CYP714A1, Cytochrome P450 714A1, Arabidopsis thaliana [Q93Z79]

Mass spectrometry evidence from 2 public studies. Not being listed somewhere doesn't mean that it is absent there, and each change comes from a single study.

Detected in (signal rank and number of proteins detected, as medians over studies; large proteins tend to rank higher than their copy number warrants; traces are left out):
seed  no. 3400 of 7800 (1 study)

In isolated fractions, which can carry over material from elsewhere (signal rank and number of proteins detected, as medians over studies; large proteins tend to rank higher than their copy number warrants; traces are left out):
seed, polysomes  no. 870 of 6400 (1 study)
seed, monosomes  no. 1600 of 6300 (1 study)

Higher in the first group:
seeds of Arabidopsis thaliana accession Cvi-0 vs seeds of Arabidopsis thaliana accession Col-0; Cvi-0 vs Col-0, imbibed seeds, monosomal fraction: 9.7x (n=3)
seeds of Arabidopsis thaliana accession Cvi-0 vs seeds of Arabidopsis thaliana accession Col-0; Cvi-0 vs Col-0, imbibed seeds, polysomal fraction: 3.9x (n=3)

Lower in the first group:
seeds of Arabidopsis thaliana accession Col-0; imbibed (48 h) vs after-ripened seeds, monosomal fraction: 11x (n=3)
seeds of Arabidopsis thaliana accession Cvi-0; imbibed (48 h) vs after-ripened seeds, monosomal fraction: 1.8x (n=3)